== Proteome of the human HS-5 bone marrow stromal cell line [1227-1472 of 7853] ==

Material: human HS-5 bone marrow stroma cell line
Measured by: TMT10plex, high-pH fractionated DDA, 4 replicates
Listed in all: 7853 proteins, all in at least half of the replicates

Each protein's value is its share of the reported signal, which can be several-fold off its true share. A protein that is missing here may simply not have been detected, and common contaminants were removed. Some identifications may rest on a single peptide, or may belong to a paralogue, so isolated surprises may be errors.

{"rank": 1227, "symbol": "PSMA2", "abundance (%)": 0.02}
{"rank": 1228, "symbol": "RBM28", "abundance (%)": 0.02}
{"rank": 1229, "symbol": "HADH", "abundance (%)": 0.02}
{"rank": 1230, "symbol": "EBNA1BP2", "abundance (%)": 0.02}
{"rank": 1231, "symbol": "RSF1", "abundance (%)": 0.02}
{"rank": 1232, "symbol": "FBL", "abundance (%)": 0.02}
{"rank": 1233, "symbol": "GFPT2", "abundance (%)": 0.02}
{"rank": 1234, "symbol": "UBLCP1", "abundance (%)": 0.02}
{"rank": 1235, "symbol": "RPS25", "abundance (%)": 0.02}
{"rank": 1236, "symbol": "TARDBP", "abundance (%)": 0.02}
{"rank": 1237, "symbol": "SNX1", "abundance (%)": 0.02}
{"rank": 1238, "symbol": "ERBIN", "abundance (%)": 0.02}
{"rank": 1239, "symbol": "DNM2", "abundance (%)": 0.02}
{"rank": 1240, "symbol": "USP15", "abundance (%)": 0.02}
{"rank": 1241, "symbol": "GNPAT", "abundance (%)": 0.02}
{"rank": 1242, "symbol": "RPS20", "abundance (%)": 0.02}
{"rank": 1243, "symbol": "CTR9", "abundance (%)": 0.02}
{"rank": 1244, "symbol": "C16ORF62", "abundance (%)": 0.02}
{"rank": 1245, "symbol": "RPS14", "abundance (%)": 0.02}
{"rank": 1246, "symbol": "FXR2", "abundance (%)": 0.02}
{"rank": 1247, "symbol": "MDN1", "abundance (%)": 0.02}
{"rank": 1248, "symbol": "LSS", "abundance (%)": 0.02}
{"rank": 1249, "symbol": "LUC7L3", "abundance (%)": 0.02}
{"rank": 1250, "symbol": "SRP9", "abundance (%)": 0.02}
{"rank": 1251, "symbol": "SKIC2", "abundance (%)": 0.02}
{"rank": 1252, "symbol": "DNAJA1", "abundance (%)": 0.02}
{"rank": 1253, "symbol": "PSMD7", "abundance (%)": 0.02}
{"rank": 1254, "symbol": "PITPNB", "abundance (%)": 0.02}
{"rank": 1255, "symbol": "SNX2", "abundance (%)": 0.02}
{"rank": 1256, "symbol": "PSMB2", "abundance (%)": 0.02}
{"rank": 1257, "symbol": "MPHOSPH10", "abundance (%)": 0.02}
{"rank": 1258, "symbol": "H1-2", "abundance (%)": 0.02}
{"rank": 1259, "symbol": "UTP6", "abundance (%)": 0.02}
{"rank": 1260, "symbol": "NUP88", "abundance (%)": 0.02}
{"rank": 1261, "symbol": "DNAJA2", "abundance (%)": 0.02}
{"rank": 1262, "symbol": "FAM114A2", "abundance (%)": 0.02}
{"rank": 1263, "symbol": "JAK1", "abundance (%)": 0.02}
{"rank": 1264, "symbol": "ESD", "abundance (%)": 0.02}
{"rank": 1265, "symbol": "REEP5", "abundance (%)": 0.02}
{"rank": 1266, "symbol": "ITGA11", "abundance (%)": 0.02}
{"rank": 1267, "symbol": "SH3BGRL3", "abundance (%)": 0.02}
{"rank": 1268, "symbol": "PFN2", "abundance (%)": 0.02}
{"rank": 1269, "symbol": "ZC3H18", "abundance (%)": 0.02}
{"rank": 1270, "symbol": "WAPL", "abundance (%)": 0.02}
{"rank": 1271, "symbol": "LNPEP", "abundance (%)": 0.02}
{"rank": 1272, "symbol": "ZW10", "abundance (%)": 0.02}
{"rank": 1273, "symbol": "ARL6IP5", "abundance (%)": 0.02}
{"rank": 1274, "symbol": "ATP13A1", "abundance (%)": 0.02}
{"rank": 1275, "symbol": "RPS21", "abundance (%)": 0.02}
{"rank": 1276, "symbol": "LRRC47", "abundance (%)": 0.02}
{"rank": 1277, "symbol": "POLD1", "abundance (%)": 0.02}
{"rank": 1278, "symbol": "PTGR1", "abundance (%)": 0.02}
{"rank": 1279, "symbol": "RABEP1", "abundance (%)": 0.02}
{"rank": 1280, "symbol": "EIF2AK4", "abundance (%)": 0.02}
{"rank": 1281, "symbol": "PLCB3", "abundance (%)": 0.02}
{"rank": 1282, "symbol": "ELMO2", "abundance (%)": 0.02}
{"rank": 1283, "symbol": "TNPO1", "abundance (%)": 0.02}
{"rank": 1284, "symbol": "ITSN2", "abundance (%)": 0.02}
{"rank": 1285, "symbol": "SCRIB", "abundance (%)": 0.02}
{"rank": 1286, "symbol": "VASN", "abundance (%)": 0.019}
{"rank": 1287, "symbol": "TMSB10", "abundance (%)": 0.019}
{"rank": 1288, "symbol": "MAGEC1", "abundance (%)": 0.019}
{"rank": 1289, "symbol": "MRE11A", "abundance (%)": 0.019}
{"rank": 1290, "symbol": "EDC4", "abundance (%)": 0.019}
{"rank": 1291, "symbol": "ITGA1", "abundance (%)": 0.019}
{"rank": 1292, "symbol": "VPS53", "abundance (%)": 0.019}
{"rank": 1293, "symbol": "NOTCH2", "abundance (%)": 0.019}
{"rank": 1294, "symbol": "CLIP2", "abundance (%)": 0.019}
{"rank": 1295, "symbol": "EIF3J", "abundance (%)": 0.019}
{"rank": 1296, "symbol": "SRI", "abundance (%)": 0.019}
{"rank": 1297, "symbol": "AP1B1", "abundance (%)": 0.019}
{"rank": 1298, "symbol": "PPA2", "abundance (%)": 0.019}
{"rank": 1299, "symbol": "WDFY1", "abundance (%)": 0.019}
{"rank": 1300, "symbol": "VRK1", "abundance (%)": 0.019}
{"rank": 1301, "symbol": "CACYBP", "abundance (%)": 0.019}
{"rank": 1302, "symbol": "RPS13", "abundance (%)": 0.019}
{"rank": 1303, "symbol": "TIPRL", "abundance (%)": 0.019}
{"rank": 1304, "symbol": "GBA", "abundance (%)": 0.019}
{"rank": 1305, "symbol": "NOL6", "abundance (%)": 0.019}
{"rank": 1306, "symbol": "MMP2", "abundance (%)": 0.019}
{"rank": 1307, "symbol": "RCN2", "abundance (%)": 0.019}
{"rank": 1308, "symbol": "LGALS3BP", "abundance (%)": 0.019}
{"rank": 1309, "symbol": "CRYBG1", "abundance (%)": 0.019}
{"rank": 1310, "symbol": "RDH11", "abundance (%)": 0.019}
{"rank": 1311, "symbol": "KNTC1", "abundance (%)": 0.019}
{"rank": 1312, "symbol": "SF3A3", "abundance (%)": 0.019}
{"rank": 1313, "symbol": "FUS", "abundance (%)": 0.019}
{"rank": 1314, "symbol": "NCEH1", "abundance (%)": 0.019}
{"rank": 1315, "symbol": "VPS11", "abundance (%)": 0.019}
{"rank": 1316, "symbol": "CCDC47", "abundance (%)": 0.019}
{"rank": 1317, "symbol": "ACOX1", "abundance (%)": 0.019}
{"rank": 1318, "symbol": "SUB1", "abundance (%)": 0.019}
{"rank": 1319, "symbol": "SLC25A11", "abundance (%)": 0.019}
{"rank": 1320, "symbol": "VASP", "abundance (%)": 0.019}
{"rank": 1321, "symbol": "NOC3L", "abundance (%)": 0.019}
{"rank": 1322, "symbol": "DHX38", "abundance (%)": 0.019}
{"rank": 1323, "symbol": "AIMP1", "abundance (%)": 0.019}
{"rank": 1324, "symbol": "ARHGEF7", "abundance (%)": 0.019}
{"rank": 1325, "symbol": "PPP1R7", "abundance (%)": 0.019}
{"rank": 1326, "symbol": "AFDN", "abundance (%)": 0.019}
{"rank": 1327, "symbol": "ACTR1A", "abundance (%)": 0.019}
{"rank": 1328, "symbol": "MOV10", "abundance (%)": 0.019}
{"rank": 1329, "symbol": "WBP11", "abundance (%)": 0.019}
{"rank": 1330, "symbol": "RPS12", "abundance (%)": 0.019}
{"rank": 1331, "symbol": "NUCKS1", "abundance (%)": 0.019}
{"rank": 1332, "symbol": "UTP14A", "abundance (%)": 0.019}
{"rank": 1333, "symbol": "MAD1L1", "abundance (%)": 0.019}
{"rank": 1334, "symbol": "NOL11", "abundance (%)": 0.019}
{"rank": 1335, "symbol": "ERLEC1", "abundance (%)": 0.019}
{"rank": 1336, "symbol": "CLPX", "abundance (%)": 0.019}
{"rank": 1337, "symbol": "FHOD1", "abundance (%)": 0.019}
{"rank": 1338, "symbol": "CDC16", "abundance (%)": 0.019}
{"rank": 1339, "symbol": "PDLIM1", "abundance (%)": 0.019}
{"rank": 1340, "symbol": "ME2", "abundance (%)": 0.019}
{"rank": 1341, "symbol": "SET", "abundance (%)": 0.019}
{"rank": 1342, "symbol": "COMT", "abundance (%)": 0.019}
{"rank": 1343, "symbol": "SLC25A20", "abundance (%)": 0.019}
{"rank": 1344, "symbol": "DGKA", "abundance (%)": 0.019}
{"rank": 1345, "symbol": "HDGFL2", "abundance (%)": 0.019}
{"rank": 1346, "symbol": "PRPS1", "abundance (%)": 0.019}
{"rank": 1347, "symbol": "SRSF9", "abundance (%)": 0.019}
{"rank": 1348, "symbol": "ATP6V1C1", "abundance (%)": 0.019}
{"rank": 1349, "symbol": "RAB8A", "abundance (%)": 0.019}
{"rank": 1350, "symbol": "METAP2", "abundance (%)": 0.018}
{"rank": 1351, "symbol": "SDF4", "abundance (%)": 0.018}
{"rank": 1352, "symbol": "ENG", "abundance (%)": 0.018}
{"rank": 1353, "symbol": "RPL29", "abundance (%)": 0.018}
{"rank": 1354, "symbol": "UGGT2", "abundance (%)": 0.018}
{"rank": 1355, "symbol": "PC", "abundance (%)": 0.018}
{"rank": 1356, "symbol": "RNMT", "abundance (%)": 0.018}
{"rank": 1357, "symbol": "CTTNBP2NL", "abundance (%)": 0.018}
{"rank": 1358, "symbol": "CHD3", "abundance (%)": 0.018}
{"rank": 1359, "symbol": "LOC728395", "abundance (%)": 0.018}
{"rank": 1360, "symbol": "SMARCC1", "abundance (%)": 0.018}
{"rank": 1361, "symbol": "SNRPD2", "abundance (%)": 0.018}
{"rank": 1362, "symbol": "PCMT1", "abundance (%)": 0.018}
{"rank": 1363, "symbol": "P3H1", "abundance (%)": 0.018}
{"rank": 1364, "symbol": "GOLM1", "abundance (%)": 0.018}
{"rank": 1365, "symbol": "NEK9", "abundance (%)": 0.018}
{"rank": 1366, "symbol": "TBK1", "abundance (%)": 0.018}
{"rank": 1367, "symbol": "PHLDB2", "abundance (%)": 0.018}
{"rank": 1368, "symbol": "NCLN", "abundance (%)": 0.018}
{"rank": 1369, "symbol": "ADD3", "abundance (%)": 0.018}
{"rank": 1370, "symbol": "EEF1B2", "abundance (%)": 0.018}
{"rank": 1371, "symbol": "AAK1", "abundance (%)": 0.018}
{"rank": 1372, "symbol": "SF1", "abundance (%)": 0.018}
{"rank": 1373, "symbol": "PARP14", "abundance (%)": 0.018}
{"rank": 1374, "symbol": "DNAJB1", "abundance (%)": 0.018}
{"rank": 1375, "symbol": "POP1", "abundance (%)": 0.018}
{"rank": 1376, "symbol": "RBM10", "abundance (%)": 0.018}
{"rank": 1377, "symbol": "DNAJC11", "abundance (%)": 0.018}
{"rank": 1378, "symbol": "UMPS", "abundance (%)": 0.018}
{"rank": 1379, "symbol": "GCDH", "abundance (%)": 0.018}
{"rank": 1380, "symbol": "SYMPK", "abundance (%)": 0.018}
{"rank": 1381, "symbol": "DPYSL3", "abundance (%)": 0.018}
{"rank": 1382, "symbol": "MTOR", "abundance (%)": 0.018}
{"rank": 1383, "symbol": "ENO2", "abundance (%)": 0.018}
{"rank": 1384, "symbol": "TM9SF4", "abundance (%)": 0.018}
{"rank": 1385, "symbol": "ANKRD17", "abundance (%)": 0.018}
{"rank": 1386, "symbol": "CCDC124", "abundance (%)": 0.018}
{"rank": 1387, "symbol": "GRPEL1", "abundance (%)": 0.018}
{"rank": 1388, "symbol": "ARIH1", "abundance (%)": 0.018}
{"rank": 1389, "symbol": "CCPG1", "abundance (%)": 0.018}
{"rank": 1390, "symbol": "SMS", "abundance (%)": 0.018}
{"rank": 1391, "symbol": "VWA8", "abundance (%)": 0.018}
{"rank": 1392, "symbol": "PPP2R5D", "abundance (%)": 0.018}
{"rank": 1393, "symbol": "SYNC", "abundance (%)": 0.018}
{"rank": 1394, "symbol": "CARS2", "abundance (%)": 0.018}
{"rank": 1395, "symbol": "SSRP1", "abundance (%)": 0.018}
{"rank": 1396, "symbol": "SDCBP", "abundance (%)": 0.018}
{"rank": 1397, "symbol": "NAP1L4", "abundance (%)": 0.018}
{"rank": 1398, "symbol": "TBL2", "abundance (%)": 0.018}
{"rank": 1399, "symbol": "BROX", "abundance (%)": 0.018}
{"rank": 1400, "symbol": "TBC1D15", "abundance (%)": 0.018}
{"rank": 1401, "symbol": "SRSF4", "abundance (%)": 0.018}
{"rank": 1402, "symbol": "B2M", "abundance (%)": 0.018}
{"rank": 1403, "symbol": "BPTF", "abundance (%)": 0.018}
{"rank": 1404, "symbol": "SLC25A12", "abundance (%)": 0.018}
{"rank": 1405, "symbol": "MRPS5", "abundance (%)": 0.018}
{"rank": 1406, "symbol": "ANTXR2", "abundance (%)": 0.018}
{"rank": 1407, "symbol": "WFS1", "abundance (%)": 0.018}
{"rank": 1408, "symbol": "MAN1B1", "abundance (%)": 0.018}
{"rank": 1409, "symbol": "TMX1", "abundance (%)": 0.018}
{"rank": 1410, "symbol": "EHD1", "abundance (%)": 0.018}
{"rank": 1411, "symbol": "SMURF2", "abundance (%)": 0.018}
{"rank": 1412, "symbol": "ELAVL1", "abundance (%)": 0.018}
{"rank": 1413, "symbol": "SDAD1", "abundance (%)": 0.018}
{"rank": 1414, "symbol": "CD151", "abundance (%)": 0.018}
{"rank": 1415, "symbol": "FARSA", "abundance (%)": 0.018}
{"rank": 1416, "symbol": "STRAP", "abundance (%)": 0.018}
{"rank": 1417, "symbol": "HMGCL", "abundance (%)": 0.018}
{"rank": 1418, "symbol": "GDI1", "abundance (%)": 0.018}
{"rank": 1419, "symbol": "BUB3", "abundance (%)": 0.018}
{"rank": 1420, "symbol": "OSBPL1A", "abundance (%)": 0.018}
{"rank": 1421, "symbol": "CSNK2A1", "abundance (%)": 0.018}
{"rank": 1422, "symbol": "ARF3", "abundance (%)": 0.018}
{"rank": 1423, "symbol": "GAK", "abundance (%)": 0.018}
{"rank": 1424, "symbol": "WDR82", "abundance (%)": 0.018}
{"rank": 1425, "symbol": "POLR1A", "abundance (%)": 0.018}
{"rank": 1426, "symbol": "TBCD", "abundance (%)": 0.018}
{"rank": 1427, "symbol": "PBK", "abundance (%)": 0.018}
{"rank": 1428, "symbol": "RPL27A", "abundance (%)": 0.018}
{"rank": 1429, "symbol": "DHX16", "abundance (%)": 0.018}
{"rank": 1430, "symbol": "CPSF2", "abundance (%)": 0.018}
{"rank": 1431, "symbol": "NAPG", "abundance (%)": 0.018}
{"rank": 1432, "symbol": "TTN", "abundance (%)": 0.018}
{"rank": 1433, "symbol": "UBE4A", "abundance (%)": 0.018}
{"rank": 1434, "symbol": "NUP133", "abundance (%)": 0.018}
{"rank": 1435, "symbol": "LNPK", "abundance (%)": 0.018}
{"rank": 1436, "symbol": "RFC5", "abundance (%)": 0.018}
{"rank": 1437, "symbol": "HEXA", "abundance (%)": 0.017}
{"rank": 1438, "symbol": "SETD3", "abundance (%)": 0.017}
{"rank": 1439, "symbol": "DCTN4", "abundance (%)": 0.017}
{"rank": 1440, "symbol": "STAU1", "abundance (%)": 0.017}
{"rank": 1441, "symbol": "PUM3", "abundance (%)": 0.017}
{"rank": 1442, "symbol": "STIM1", "abundance (%)": 0.017}
{"rank": 1443, "symbol": "HNRNPLL", "abundance (%)": 0.017}
{"rank": 1444, "symbol": "RBBP6", "abundance (%)": 0.017}
{"rank": 1445, "symbol": "PSMD4", "abundance (%)": 0.017}
{"rank": 1446, "symbol": "DIS3L2", "abundance (%)": 0.017}
{"rank": 1447, "symbol": "WDR36", "abundance (%)": 0.017}
{"rank": 1448, "symbol": "ARFGAP1", "abundance (%)": 0.017}
{"rank": 1449, "symbol": "HM13", "abundance (%)": 0.017}
{"rank": 1450, "symbol": "SAMM50", "abundance (%)": 0.017}
{"rank": 1451, "symbol": "CHERP", "abundance (%)": 0.017}
{"rank": 1452, "symbol": "SPTLC2", "abundance (%)": 0.017}
{"rank": 1453, "symbol": "APP", "abundance (%)": 0.017}
{"rank": 1454, "symbol": "RBM26", "abundance (%)": 0.017}
{"rank": 1455, "symbol": "HSDL2", "abundance (%)": 0.017}
{"rank": 1456, "symbol": "ADD1", "abundance (%)": 0.017}
{"rank": 1457, "symbol": "RPS28", "abundance (%)": 0.017}
{"rank": 1458, "symbol": "PELO", "abundance (%)": 0.017}
{"rank": 1459, "symbol": "MTAP", "abundance (%)": 0.017}
{"rank": 1460, "symbol": "SEC13", "abundance (%)": 0.017}
{"rank": 1461, "symbol": "PRPF4", "abundance (%)": 0.017}
{"rank": 1462, "symbol": "APEX1", "abundance (%)": 0.017}
{"rank": 1463, "symbol": "CSTB", "abundance (%)": 0.017}
{"rank": 1464, "symbol": "XPO5", "abundance (%)": 0.017}
{"rank": 1465, "symbol": "TCEB2", "abundance (%)": 0.017}
{"rank": 1466, "symbol": "S100A13", "abundance (%)": 0.017}
{"rank": 1467, "symbol": "IPO4", "abundance (%)": 0.017}
{"rank": 1468, "symbol": "PRIM1", "abundance (%)": 0.017}
{"rank": 1469, "symbol": "SPCS2", "abundance (%)": 0.017}
{"rank": 1470, "symbol": "LPCAT1", "abundance (%)": 0.017}
{"rank": 1471, "symbol": "PMPCA", "abundance (%)": 0.017}
{"rank": 1472, "symbol": "SRSF3", "abundance (%)": 0.017}